**Tunicamycin versus untreated in parental human A375 melanoma cells**

Parental A375 melanoma cells were treated with tunicamycin or left untreated, and whole-cell proteomes were compared. Tunicamycin inhibits the first step of N-linked glycosylation, so unfolded glycoproteins build up in the endoplasmic reticulum and trigger the unfolded protein response.

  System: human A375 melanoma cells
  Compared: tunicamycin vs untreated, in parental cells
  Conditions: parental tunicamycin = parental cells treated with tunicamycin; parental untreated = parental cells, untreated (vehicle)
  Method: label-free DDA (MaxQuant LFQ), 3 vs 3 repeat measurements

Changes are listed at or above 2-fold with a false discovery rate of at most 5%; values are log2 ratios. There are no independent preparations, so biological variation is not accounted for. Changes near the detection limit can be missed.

Of 1738 proteins compared, 28 were higher and 23 lower in “parental tunicamycin” than in “parental untreated”.

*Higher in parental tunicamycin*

| symbol | log2 ratio | same direction in |
| --- | --- | --- |
| SERPINE2 | +4.3 | 3/3 |
| ASNS | +3.8 | 3/3 |
| ARHGEF2 | +3.3 | 3/3 |
| HSPA5 | +2.8 | 3/3 |
| LGALS3BP | +2.6 | 3/3 |
| PDIA4 | +1.8 | 3/3 |
| PSPH | +1.7 | 3/3 |
| HSP90B1 | +1.6 | 3/3 |
| NIBAN1 | +1.6 | 3/3 |
| HYOU1 | +1.5 | 3/3 |
| WARS1 | +1.4 | 3/3 |
| DNAJB11 | +1.4 | 3/3 |
| MANF | +1.2 | 3/3 |
| PSAT1 | +1.2 | 3/3 |
| SEC23B | +1.1 | 3/3 |
| SEC61B | +1.1 | 3/3 |
| IFITM3 | +1.1 | 3/3 |
| MT-CO2 | +1.1 | 3/3 |
| ERAP1 | +1.0 | 3/3 |
| PDIA3 | +1.0 | 3/3 |

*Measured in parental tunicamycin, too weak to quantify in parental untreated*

| gene name | replicates detected |
| --- | --- |
| DNAJC3 | 3/3 |
| TIMP1 | 3/3 |
| NUCB2 | 3/3 |
| COX7A2 | 3/3 |
| TINAGL1 | 3/3 |
| VDAC3 | 3/3 |
| CRELD2 | 3/3 |
| COPS8 | 3/3 |

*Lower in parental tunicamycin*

| symbol | log2 ratio | same direction in |
| --- | --- | --- |
| DNMT1 | -2.9 | 2/2 |
| ITGA6 | -2.2 | 3/3 |
| CSPG4 | -2.2 | 3/3 |
| MSH6 | -2.1 | 3/3 |
| EHD2 | -1.9 | 3/3 |
| GTF2I | -1.8 | 3/3 |
| SMC3 | -1.4 | 2/2 |
| KPNA2 | -1.4 | 3/3 |
| NES | -1.4 | 3/3 |
| SMC4 | -1.3 | 3/3 |
| SMARCC2 | -1.3 | 3/3 |
| PLOD3 | -1.2 | 3/3 |
| SMARCC1 | -1.1 | 3/3 |
| MARCKSL1 | -1.1 | 3/3 |
| COLGALT1 | -1.1 | 3/3 |

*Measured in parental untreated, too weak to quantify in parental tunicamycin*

| gene | replicates detected |
| --- | --- |
| NCOA5 | 3/3 |
| TYMS | 3/3 |
| SKIC8 | 3/3 |
| UBE2C | 3/3 |
| CDK2/CDK3 | 3/3 |
| RRM2 | 3/3 |
| RRM1 | 3/3 |
| VTA1 | 3/3 |

Prominent among the rises are ER chaperones and folding factors that are targets of the unfolded protein response, including BiP, PDIA4, endoplasmin, HYOU1, DNAJB11, MANF, CRELD2 and DNAJC3. ATF4 targets for amino-acid synthesis (ASNS, PSAT1, PSPH) also go up. Thymidylate synthase, ribonucleotide reductase, UBE2C and CDK2 were not detected in treated cells, consistent with slowed proliferation. The replicates are technical repeats rather than independent cultures.